# Bet v I/Major latex protein domain-containing protein (VIT_01s0011g05180), Vitis vinifera

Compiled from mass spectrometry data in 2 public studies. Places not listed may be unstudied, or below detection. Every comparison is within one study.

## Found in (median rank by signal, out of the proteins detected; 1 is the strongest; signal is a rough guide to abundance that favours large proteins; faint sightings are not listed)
leaf petiole: rank 41 of 3900 (1 study)
leaf petiole (Vitis vinifera with Grapevine red blotch virus): rank 46 of 4000 (1 study)
berry skin: rank 210 of 1000 (1 study)
young leaf: rank 700 of 2400 (1 study)
young leaf (Vitis vinifera with Grapevine red blotch virus): rank 890 of 2400 (1 study)
leaf: rank 1300 of 2900 (1 study)
leaf (Vitis vinifera with Grapevine red blotch virus): rank 1400 of 3000 (1 study)